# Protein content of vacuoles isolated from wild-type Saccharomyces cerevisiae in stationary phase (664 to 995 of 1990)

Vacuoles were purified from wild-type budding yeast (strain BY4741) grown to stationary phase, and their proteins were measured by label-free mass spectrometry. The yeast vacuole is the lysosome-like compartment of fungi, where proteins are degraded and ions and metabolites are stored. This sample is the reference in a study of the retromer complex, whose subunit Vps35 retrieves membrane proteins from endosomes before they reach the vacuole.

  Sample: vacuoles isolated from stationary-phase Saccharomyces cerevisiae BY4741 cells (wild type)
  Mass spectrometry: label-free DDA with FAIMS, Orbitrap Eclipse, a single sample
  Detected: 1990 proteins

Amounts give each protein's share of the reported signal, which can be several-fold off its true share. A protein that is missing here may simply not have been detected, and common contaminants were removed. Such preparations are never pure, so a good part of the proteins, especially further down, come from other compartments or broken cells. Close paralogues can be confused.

rank	gene	protein	amount (ppm)	annotated_in
664	GCV1	Aminomethyltransferase, mitochondrial	170	mitochondrion
665	SIL1	Nucleotide exchange factor SIL1	170	endoplasmic reticulum
666	YSP3	Subtilisin-like protease 3	170	
667	ATG15	Putative lipase ATG15	170	endosome and multivesicular body membrane
668	UTH1	Probable secreted beta-glucosidase UTH1	170	mitochondrion and secreted
669	FOL2	GTP cyclohydrolase 1	170	
670	SCL1	Proteasome subunit alpha type-1	170	cytoplasm and nucleus
671	CPR6	Peptidyl-prolyl cis-trans isomerase CPR6	170	cytoplasm
672	GCN1	eIF-2-alpha kinase activator GCN1	170	cytoplasm
673	HIS4	Histidine biosynthesis trifunctional protein	170	
674	ADE12	Adenylosuccinate synthetase	170	cytoplasm
675	PBI2	Protease B inhibitor 2	170	cytoplasm
676	ARP3	Actin-related protein 3	170	cytoplasm and cytoskeleton
677	MID2	Cell wall integrity sensor MID2	170	cell membrane
678	SRV2	Adenylyl cyclase-associated protein	170	cytoplasm and cytoskeleton
679	HMG2	3-hydroxy-3-methylglutaryl-coenzyme A reductase 2	170	endoplasmic reticulum and nucleus
680	RPS17B	Small ribosomal subunit protein eS17B	170	cytoplasm
681	SES1	Serine--tRNA ligase, cytoplasmic	170	cytoplasm and cytosol
682	TRS31	Trafficking protein particle complex subunit 31	170	Golgi and endoplasmic reticulum
683	SNF7	Vacuolar-sorting protein SNF7	170	cytoplasm and endosome membrane
684	PER33	Pore and endoplasmic reticulum protein of 33 kDa	170	endoplasmic reticulum and nucleus
685	DOP1	Protein DOP1	160	Golgi
686	SKN1	Beta-glucan synthesis-associated protein SKN1	160	membrane
687	RIM1	Single-stranded DNA-binding protein RIM1, mitochondrial	160	mitochondrion
688	ALG9	Alpha-1,2-mannosyltransferase ALG9	160	endoplasmic reticulum
689	VSB1	Vacuolar basic amino acid transporter VSB1	160	vacuole
690	TPO3	Polyamine transporter 3	160	cell membrane
691	ILV1	Threonine dehydratase, mitochondrial	160	mitochondrion
692	MYO3	Myosin-3	160	cytoplasm and cytoskeleton
693	SEC53	Phosphomannomutase	160	cytoplasm
694	VAM3	Syntaxin VAM3	160	vacuole
695	ADE57	Bifunctional purine biosynthetic protein ADE5,7	160	cytoplasm
696	SUB2	ATP-dependent RNA helicase SUB2	160	nucleus
697	NUP49	Nucleoporin NUP49/NSP49	160	nucleus and nuclear pore complex
698	YPT35	Endosomal/vacuolar adapter protein YPT35	160	endosome membrane and vacuole
699	ERG11	Lanosterol 14-alpha demethylase CYP51	160	endoplasmic reticulum
700	NBR9	Endonuclease NBR9	160	cytoplasm
701	MBF1	Multiprotein-bridging factor 1	160	cytoplasm and nucleus
702	ASN1	Asparagine synthetase [glutamine-hydrolyzing] 1	160	
703	TCB2	Tricalbin-2	160	cell membrane and endoplasmic reticulum
704	VPS38	Vacuolar protein sorting-associated protein 38	160	Golgi and endosome membrane
705	ARO2	Chorismate synthase ARO2	160	
706	SHM1	Serine hydroxymethyltransferase, mitochondrial	160	mitochondrion
707	LHS1	Heat shock protein 70 homolog LHS1	160	endoplasmic reticulum
708	RPL35A	Large ribosomal subunit protein uL29A	160	cytoplasm
709	MPD1	Protein disulfide-isomerase MPD1	160	endoplasmic reticulum
710	MDM20	N-terminal acetyltransferase B complex subunit MDM20	160	cytoplasm
711	SSA4	Heat shock protein SSA4	160	cytoplasm
712	SDS22	Protein phosphatase 1 regulatory subunit SDS22	160	nucleus
713	TSL1	Trehalose synthase complex regulatory subunit TSL1	160	cytoplasm
714	RAS1	Ras-like protein 1	150	cell membrane
715	MAM33	Mitochondrial acidic protein MAM33	150	mitochondrion
716	DPL1	Sphingosine-1-phosphate lyase	150	endoplasmic reticulum
717	PHB2	Prohibitin-2	150	mitochondrion
718	DED81	Asparagine--tRNA ligase, cytoplasmic	150	cytoplasm and cytosol
719	LYS1	Saccharopine dehydrogenase [NAD(+), L-lysine-forming]	150	peroxisome
720	SED4	Putative guanine nucleotide-exchange factor SED4	150	endoplasmic reticulum and Golgi
721	COX5A	Cytochrome c oxidase subunit 5A, mitochondrial	150	mitochondrion
722	GRE3	NADPH-dependent aldose reductase GRE3	150	cytoplasm and nucleus
723	SSD1	Protein SSD1	150	
724	PRE10	Probable proteasome subunit alpha type-7	150	cytoplasm and nucleus
725	SMD1	Small nuclear ribonucleoprotein Sm D1	150	nucleus and cytoplasm
726	KRE6	Beta-glucan synthesis-associated protein KRE6	150	Golgi
727	TCP1	T-complex protein 1 subunit alpha	150	cytoplasm
728	GUS1	Glutamate--tRNA ligase, cytoplasmic	150	cytoplasm and mitochondrion
729	KOG1	Target of rapamycin complex 1 subunit KOG1	150	cell membrane and vacuole
730	SLA2	Protein SLA2	150	cell membrane and cytoplasm
731	HSP82	ATP-dependent molecular chaperone HSP82	150	cytoplasm
732	DHH1	ATP-dependent RNA helicase DHH1	150	cytoplasm and p-body
733	YPQ2	Vacuolar arginine/histidine antiporter YPQ2	150	vacuole
734	ERG28	Ergosterol biosynthetic protein 28	150	endoplasmic reticulum
735	NPL3	Serine/arginine (SR)-type shuttling mRNA binding protein NPL3	150	cytoplasm and nucleus
736	VPS45	Vacuolar protein sorting-associated protein 45	150	cytoplasm and vacuole
737	PEP8	Carboxypeptidase Y-deficient protein 8	150	
738	NDE1	External NADH-ubiquinone oxidoreductase 1, mitochondrial	150	mitochondrion
739	DOT5	Peroxiredoxin DOT5	150	nucleus and chromosome
740	SPT16	FACT complex subunit SPT16	150	nucleus and chromosome
741	RPL7B	Large ribosomal subunit protein uL30B	150	cytoplasm
742	ABP1	Actin-binding protein	150	cytoplasm and cytoskeleton
743	RPL8B	Large ribosomal subunit protein eL8B	140	cytoplasm
744	POB3	FACT complex subunit POB3	140	nucleus and chromosome
745	ALO1	D-arabinono-1,4-lactone oxidase	140	mitochondrion
746	RGA2	Rho-type GTPase-activating protein 2	140	
747	GLO2	Hydroxyacylglutathione hydrolase, cytoplasmic isozyme	140	cytoplasm
748	YDL124W	NADPH-dependent alpha-keto amide reductase	140	cytoplasm and nucleus
749	GTB1	Glucosidase 2 subunit beta	140	endoplasmic reticulum
750	IML2	Inclusion body clearance protein IML2	140	cytoplasm and nucleus
751	NVJ1	Nucleus-vacuole junction protein 1	140	nucleus
752	SPC3	Signal peptidase complex subunit 3	140	endoplasmic reticulum
753	COF1	Cofilin	140	cytoplasm and cytoskeleton
754	EGD1	Nascent polypeptide-associated complex subunit beta-1	140	cytoplasm and nucleus
755	BOS1	Protein transport protein BOS1	140	Golgi and endoplasmic reticulum
756	NEO1	Phospholipid-transporting ATPase NEO1	140	endosome membrane and Golgi
757	GRS1	Glycine--tRNA ligase 1, mitochondrial	140	cytoplasm and mitochondrion
758	NDC1	Nucleoporin NDC1	140	nucleus and nuclear pore complex
759	SEY1	Protein SEY1	140	endoplasmic reticulum
760	XRN1	5'-3' exoribonuclease 1	140	cytoplasm and perinuclear region
761	SCJ1	DnaJ-related protein SCJ1	140	endoplasmic reticulum
762	CAC2	Chromatin assembly factor 1 subunit B	140	nucleus
763	YHR138C	Uncharacterized protein YHR138C	140	
764	SCW10	Probable family 17 glucosidase SCW10	140	secreted and cell wall
765	RDL1	Thiosulfate:glutathione sulfurtransferase	140	mitochondrion
766	INP54	Phosphatidylinositol 4,5-bisphosphate 5-phosphatase INP54	140	endoplasmic reticulum
767	AAP1	Alanine/arginine aminopeptidase	140	
768	PDR17	Phosphatidylinositol transfer protein PDR17	140	cytoplasm and microsome
769	ASC1	Small ribosomal subunit protein RACK1	140	cytoplasm
770	ATG38	PtdIns3K complex I subunit atg38	140	cytoplasm and preautophagosomal structure membrane
771	RVB2	RuvB-like protein 2	140	nucleus and nucleoplasm
772	MOT1	TATA-binding protein-associated factor MOT1	130	mitochondrion and nucleus
773	SKP1	Suppressor of kinetochore protein 1	130	cytoplasm and nucleus
774	YML020W	Uncharacterized protein YML020W	130	
775	KRE2	Glycolipid 2-alpha-mannosyltransferase	130	Golgi
776	RRT8	Outer spore wall protein RRT8	130	prospore membrane and lipid droplet
777	SLM1	Phosphatidylinositol 4,5-bisphosphate-binding protein SLM1	130	cell membrane
778	GPX2	Glutathione peroxidase-like peroxiredoxin 2	130	cytoplasm and nucleus
779	IMG1	Large ribosomal subunit protein bL19m	130	mitochondrion
780	FRS1	Phenylalanine--tRNA ligase beta subunit	130	cytoplasm
781	TAF9	SAGA complex/transcription factor TFIID complex subunit TAF9	130	nucleus
782	TPK2	cAMP-dependent protein kinase type 2	130	
783	BZZ1	Protein BZZ1	130	cytoplasm and cytoskeleton
784	UBC4	Ubiquitin-conjugating enzyme E2 4	130	
785	RAV1	Regulator of V-ATPase in vacuolar membrane protein 1	130	endomembrane system
786	MVP1	Sorting nexin MVP1	130	cytoplasm and endosome membrane
787	QCR7	Cytochrome b-c1 complex subunit 7, mitochondrial	130	mitochondrion
788	MGE1	GrpE protein homolog, mitochondrial	130	mitochondrion
789	YIL108W	Putative zinc metalloproteinase YIL108W	130	cytoplasm
790	PBR1	Uncharacterized oxidoreductase YNL181W	130	endoplasmic reticulum
791	PEX13	Peroxisomal membrane protein PEX13	130	peroxisome
792	EAR1	Protein EAR1	130	endosome membrane and vacuole
793	RPL15B	Large ribosomal subunit protein eL15B	130	cytoplasm
794	SEC14	SEC14 cytosolic factor	130	Golgi and cytoplasm
795	GCV2	Glycine dehydrogenase (decarboxylating), mitochondrial	130	mitochondrion
796	VPS24	Vacuolar protein-sorting-associated protein 24	120	endosome membrane and endomembrane system
797	VPS29	Vacuolar protein sorting-associated protein 29	120	
798	VPS62	Vacuolar protein sorting-associated protein 62	120	membrane
799	LSC2	Succinate--CoA ligase [ADP-forming] subunit beta, mitochondrial	120	mitochondrion
800	ILV2	Acetolactate synthase catalytic subunit, mitochondrial	120	mitochondrion
801	SWR1	Helicase SWR1	120	nucleus
802	TOM70	Mitochondrial import receptor subunit TOM70	120	mitochondrion
803	HXT3	Low-affinity glucose transporter HXT3	120	membrane
804	ADE4	Amidophosphoribosyltransferase	120	
805	CLU1	Clustered mitochondria protein 1	120	cytoplasm
806	SPC2	Signal peptidase complex subunit 2	120	endoplasmic reticulum
807	UIP4	ULP1-interacting protein 4	120	endoplasmic reticulum and mitochondrion
808	CST26	2-acyl-1-lysophosphatidylinositol acyltransferase	120	lipid droplet
809	NUP57	Nucleoporin NUP57	120	nucleus and nuclear pore complex
810	STE18	Guanine nucleotide-binding protein subunit gamma	120	membrane
811	OSM1	Fumarate reductase 2	120	mitochondrion
812	SSO1	Protein SSO1	120	membrane
813	ATH1	Periplasmic acid trehalase ATH1	120	membrane and vacuole
814	VAS1	Valine--tRNA ligase, mitochondrial	120	cytoplasm and mitochondrion
815	PIS1	CDP-diacylglycerol--inositol 3-phosphatidyltransferase	120	microsome membrane and endoplasmic reticulum
816	YKL091C	CRAL-TRIO domain-containing protein YKL091C	120	
817	YBR287W	Uncharacterized transporter YBR287W	120	membrane
818	NDI1	Rotenone-insensitive NADH-ubiquinone oxidoreductase, mitochondrial	120	mitochondrion
819	HHO1	Histone H1	120	nucleus and chromosome
820	SNQ2	Protein SNQ2	120	membrane
821	AVT6	Vacuolar amino acid transporter 6	120	vacuole
822	ATG8	Autophagy-related protein 8	120	cytoplasmic vesicle and cvt vesicle membrane
823	THR1	Homoserine kinase	120	
824	ERG13	Hydroxymethylglutaryl-CoA synthase	120	
825	ARO1	Pentafunctional AROM polypeptide	120	cytoplasm
826	MCD4	GPI ethanolamine phosphate transferase 1	120	endoplasmic reticulum and Golgi
827	LSC1	Succinate--CoA ligase [ADP-forming] subunit alpha, mitochondrial	120	mitochondrion
828	PRO3	Pyrroline-5-carboxylate reductase	120	
829	YDR341C	Arginine--tRNA ligase, cytoplasmic	110	cytoplasm and cytosol
830	TFC4	Transcription factor tau 131 kDa subunit	110	nucleus
831	MNN9	Mannan polymerase complexes subunit MNN9	110	endoplasmic reticulum and Golgi
832	CIT2	Citrate synthase, peroxisomal	110	cytoplasm and peroxisome
833	DNF2	Phospholipid-transporting ATPase DNF2	110	cell membrane
834	KGD2	Dihydrolipoyllysine-residue succinyltransferase component of 2-oxoglutarate dehydrogenase complex, mitochondrial	110	mitochondrion
835	HSP78	Heat shock protein 78, mitochondrial	110	mitochondrion
836	CRN1	Coronin-like protein	110	
837	SRP1	Importin subunit alpha	110	cytoplasm and perinuclear region
838	IRC24	Benzil reductase ((S)-benzoin forming) IRC24	110	
839	ALG1	Chitobiosyldiphosphodolichol beta-mannosyltransferase	110	endoplasmic reticulum
840	CAB5	Dephospho-CoA kinase CAB5	110	endoplasmic reticulum and mitochondrion
841	SEC26	Coatomer subunit beta	110	cytoplasm and Golgi
842	YMR226C	NADP-dependent 3-hydroxy acid dehydrogenase	110	cytoplasm and nucleus
843	MDJ1	DnaJ homolog 1, mitochondrial	110	mitochondrion
844	BIM1	Protein BIM1	110	cytoplasm and cytoskeleton
845	UBX2	UBX domain-containing protein 2	110	endoplasmic reticulum
846	VBA1	Vacuolar basic amino acid transporter 1	110	vacuole
847	CCP1	Cytochrome c peroxidase, mitochondrial	110	mitochondrion
848	TPS1	Alpha,alpha-trehalose-phosphate synthase [UDP-forming] 56 kDa subunit	110	cytoplasm
849	VRP1	Verprolin	110	cytoplasm and cytoskeleton
850	YGL082W	Uncharacterized protein YGL082W	110	cytoplasm and nucleus
851	PRE7	Proteasome subunit beta type-6	110	cytoplasm and nucleus
852	STE23	A-factor-processing enzyme	110	membrane
853	SCS7	Ceramide very long chain fatty acid hydroxylase SCS7	110	endoplasmic reticulum
854	ARO8	Aromatic/aminoadipate aminotransferase 1	110	cytoplasm
855	RPL24B	Large ribosomal subunit protein eL24B	110	cytoplasm
856	CYT1	Cytochrome c1, heme protein, mitochondrial	110	mitochondrion
857	ALG2	Alpha-1,3/1,6-mannosyltransferase ALG2	110	endoplasmic reticulum
858	LAM5	Membrane-anchored lipid-binding protein LAM5	110	endoplasmic reticulum
859	OSH2	Oxysterol-binding protein homolog 2	110	cell membrane and endoplasmic reticulum
860	RPN3	26S proteasome regulatory subunit RPN3	110	
861	FKS1	1,3-beta-glucan synthase component FKS1	110	mitochondrion and cell membrane
862	GLC3	1,4-alpha-glucan-branching enzyme	110	cytoplasm
863	ORM2	Protein ORM2	100	endoplasmic reticulum
864	LOA1	Lysophosphatidic acid:oleoyl-CoA acyltransferase 1	100	lipid droplet and endoplasmic reticulum
865	CKB1	Casein kinase II subunit beta	100	
866	GPI16	GPI transamidase component GPI16	100	endoplasmic reticulum
867	PEX17	Peroxisomal membrane protein PEX17	100	peroxisome
868	SDH2	Succinate dehydrogenase [ubiquinone] iron-sulfur subunit, mitochondrial	100	mitochondrion
869	APL2	AP-1 complex subunit beta-1	100	cell membrane and membrane
870	NPL6	Chromatin structure-remodeling complex subunit RSC7	100	nucleus
871	NAP1	Nucleosome assembly protein	100	cytoplasm and nucleus
872	TDA3	Putative oxidoreductase TDA3	100	cytoplasm and late endosome
873	HTZ1	Histone H2A.Z	100	nucleus and chromosome
874	KRE33	RNA cytidine acetyltransferase	100	nucleus and nucleolus
875	YFR018C	Uncharacterized protein YFR018C	100	
876	SAR1	Small COPII coat GTPase SAR1	99	cytoplasmic vesicle and copii-coated vesicle membrane
877	VPS3	Vacuolar protein sorting-associated protein 3	99	cytoplasm
878	VPS5	Vacuolar protein sorting-associated protein 5	99	cytoplasm and Golgi
879	STF2	ATPase-stabilizing factor 15 kDa protein	98	mitochondrion and cytoplasm
880	SMC1	Structural maintenance of chromosomes protein 1	98	nucleus and chromosome
881	MLP1	Protein MLP1	98	nucleus and nuclear pore complex
882	SRO7	Lethal(2) giant larvae protein homolog SRO7	98	cytoplasm and cell membrane
883	CDC28	Cyclin-dependent kinase 1	97	
884	LCB3	Dihydrosphingosine 1-phosphate phosphatase LCB3	97	endoplasmic reticulum
885	SEC27	Coatomer subunit beta'	97	cytoplasm and Golgi
886	SAM2	S-adenosylmethionine synthase 2	97	
887	VPS35	Vacuolar protein sorting-associated protein 35	97	membrane
888	PUP1	Proteasome subunit beta type-2	97	cytoplasm and nucleus
889	LST4	Protein LST4	97	
890	EMC4	ER membrane protein complex subunit 4	97	endoplasmic reticulum
891	PPH21	Serine/threonine-protein phosphatase PP2A-1 catalytic subunit	96	
892	RET2	Coatomer subunit delta	96	cytoplasm and Golgi
893	OSH6	Oxysterol-binding protein homolog 6	96	cytoplasm and cell membrane
894	ARC1	tRNA-aminoacylation cofactor ARC1	96	cytoplasm
895	TOM40	Mitochondrial import receptor subunit TOM40	95	mitochondrion
896	COX15	Heme A synthase COX15	95	mitochondrion
897	SVP26	Protein SVP26	94	Golgi
898	IMD4	Inosine-5'-monophosphate dehydrogenase 4	94	cytoplasm
899	YGR266W	Uncharacterized protein YGR266W	94	
900	TPA1	Prolyl 3,4-dihydroxylase TPA1	94	nucleus
901	RPN1	26S proteasome regulatory subunit RPN1	94	
902	TVP18	Golgi apparatus membrane protein TVP18	94	Golgi
903	SDH4	Succinate dehydrogenase [ubiquinone] cytochrome b small subunit, mitochondrial	93	mitochondrion
904	GPC1	Glycerophosphocholine acyltransferase 1	93	membrane
905	FAR8	Factor arrest protein 8	93	cytoplasm and endoplasmic reticulum
906	NUM1	Nuclear migration protein NUM1	93	bud tip
907	GPH1	Glycogen phosphorylase	92	cytoplasm and cytosol
908	AGX1	Alanine--glyoxylate aminotransferase 1	92	
909	MAK21	Ribosome biogenesis protein MAK21	92	nucleus and nucleolus
910	TOS1	Probable circularly permuted 1,3-beta-glucanase TOS1	92	secreted and cell wall
911	ALD3	Aldehyde dehydrogenase [NAD(P)+] 2	92	cytoplasm
912	YCL012C	UPF0357 protein YCL012C	91	
913	YMR099C	Glucose-6-phosphate 1-epimerase	90	
914	GTR2	GTP-binding protein GTR2	90	vacuole
915	NUS1	Dehydrodolichyl diphosphate synthase complex subunit NUS1	90	endoplasmic reticulum and lipid droplet
916	YDR262W	FAS1 domain-containing protein YDR262W	90	vacuole
917	GTR1	GTP-binding protein GTR1	90	vacuole
918	CIR1	Probable electron transfer flavoprotein subunit beta	90	mitochondrion
919	IES1	Ino eighty subunit 1	90	nucleus
920	YHR020W	Putative proline--tRNA ligase YHR020W	90	
921	SNA3	Protein SNA3	89	membrane and late endosome membrane
922	MGM101	Mitochondrial genome maintenance protein MGM101	89	mitochondrion
923	ALG12	Dol-P-Man:Man(7)GlcNAc(2)-PP-Dol alpha-1,6-mannosyltransferase	88	endoplasmic reticulum
924	CAJ1	Protein CAJ1	88	
925	SUI2	Eukaryotic translation initiation factor 2 subunit alpha	88	cytoplasm and cytosol
926	YDJ1	Mitochondrial protein import protein MAS5	87	cytoplasm and perinuclear region
927	TED1	Protein TED1	87	endoplasmic reticulum
928	ITC1	Imitation switch two complex protein 1	87	nucleus
929	TPD3	Protein phosphatase PP2A regulatory subunit A	87	
930	YLR173W	Putative uncharacterized protein YLR173W	87	membrane
931	TIF5	Eukaryotic translation initiation factor 5	87	
932	HEM15	Ferrochelatase, mitochondrial	87	mitochondrion
933	RRP5	rRNA biogenesis protein RRP5	87	nucleus and nucleolus
934	LYS9	Saccharopine dehydrogenase [NADP(+), L-glutamate-forming]	87	
935	SEC12	Guanine nucleotide-exchange factor SEC12	86	endoplasmic reticulum and Golgi
936	DUT1	Deoxyuridine 5'-triphosphate nucleotidohydrolase	86	
937	ERV46	ER-derived vesicles protein ERV46	86	endoplasmic reticulum and Golgi
938	SHB17	Sedoheptulose 1,7-bisphosphatase	86	cytoplasm and nucleus
939	ATP20	ATP synthase subunit g, mitochondrial	86	mitochondrion
940	CDC73	Cell division control protein 73	86	nucleus and nucleoplasm
941	GSC2	1,3-beta-glucan synthase component GSC2	86	membrane
942	NUP188	Nucleoporin NUP188	86	nucleus and nuclear pore complex
943	ADE8	Phosphoribosylglycinamide formyltransferase	86	
944	PTC4	Protein phosphatase 2C homolog 4	85	
945	TIF11	Eukaryotic translation initiation factor 1A	85	
946	PUP2	Proteasome subunit alpha type-5	85	cytoplasm and nucleus
947	ZWF1	Glucose-6-phosphate 1-dehydrogenase	85	
948	HMF1	Protein HMF1	85	cytoplasm and nucleus
949	FRS2	Phenylalanine--tRNA ligase alpha subunit	84	cytoplasm
950	MDY2	Ubiquitin-like protein MDY2	84	cytoplasm and cytosol
951	PRE5	Proteasome subunit alpha type-6	84	cytoplasm and nucleus
952	LIA1	Deoxyhypusine hydroxylase	84	cytoplasm and nucleus
953	YMR209C	Uncharacterized protein YMR209C	84	membrane
954	ANP1	Mannan polymerase II complex ANP1 subunit	84	endoplasmic reticulum and Golgi
955	TAF1	Transcription initiation factor TFIID subunit 1	83	nucleus
956	ANR2	Uncharacterized protein ANR2	83	lipid droplet
957	TPS3	Trehalose synthase complex regulatory subunit TPS3	83	cytoplasm
958	RPT1	26S proteasome regulatory subunit 7 homolog	83	cytoplasm and nucleus
959	NUP2	Nucleoporin NUP2	83	nucleus and nuclear pore complex
960	HEF3	Elongation factor 3B	82	cytoplasm
961	SMT3	Ubiquitin-like protein SMT3	82	
962	SCO1	Protein SCO1, mitochondrial	82	mitochondrion
963	TPM2	Tropomyosin-2	82	cytoplasm and cytoskeleton
964	TDA10	Probable ATP-dependent kinase TDA10	82	cytoplasm and nucleus
965	MRL1	Mannose 6-phosphate receptor-like protein 1	82	Golgi and endosome membrane
966	MIC19	MICOS complex subunit MIC19	82	mitochondrion
967	OLA1	Obg-like ATPase 1	81	cytoplasm
968	SSP120	Protein SSP120	81	
969	CDC39	General negative regulator of transcription subunit 1	81	cytoplasm and nucleus
970	CYB2	L-lactate dehydrogenase (cytochrome)	81	mitochondrion
971	SSH4	Protein SSH4	81	vacuole and endosome membrane
972	NOP10	H/ACA ribonucleoprotein complex subunit NOP10	81	nucleus and nucleolus
973	TRM1	tRNA (guanine(26)-N(2))-dimethyltransferase, mitochondrial	81	mitochondrion and nucleus
974	ARC15	Actin-related protein 2/3 complex subunit 5	81	cytoplasm and cytoskeleton
975	NQM1	Transaldolase NQM1	81	
976	YJL132W	Uncharacterized protein YJL132W	81	membrane
977	RHO5	GTP-binding protein RHO5	80	membrane and mitochondrion
978	LPL1	Lipid droplet phospholipase 1	80	lipid droplet and membrane
979	GGC1	Mitochondrial GTP/GDP carrier protein 1	80	mitochondrion
980	EXG2	Glucan 1,3-beta-glucosidase 2	80	cell membrane
981	YIP3	Prenylated Rab acceptor 1	80	Golgi and peroxisome
982	HRK1	Serine/threonine-protein kinase HRK1	80	cytoplasm
983	LEM3	Phospholipid-transporting ATPase accessory subunit LEM3	79	cell membrane
984	YPR1	Aldehyde reductase YPR1	79	cytoplasm
985	RVS161	Reduced viability upon starvation protein 161	79	cytoplasm and cytoskeleton
986	PRE8	Proteasome subunit alpha type-2	79	cytoplasm and nucleus
987	SRC1	Inner nuclear membrane protein SRC1	79	nucleus
988	PYP1	Polyol phosphate phosphatase PYP1	79	cytoplasm and nucleus
989	SRP40	Suppressor protein SRP40	79	
990	DTD1	D-aminoacyl-tRNA deacylase	78	cytoplasm
991	TUB1	Tubulin alpha-1 chain	78	cytoplasm and cytoskeleton
992	NOP2	25S rRNA (cytosine(2870)-C(5))-methyltransferase	78	nucleus and nucleolus
993	MIS1	C-1-tetrahydrofolate synthase, mitochondrial	78	mitochondrion
994	OST6	Dolichyl-diphosphooligosaccharide--protein glycosyltransferase subunit OST6	78	endoplasmic reticulum
995	DYS1	Deoxyhypusine synthase	78	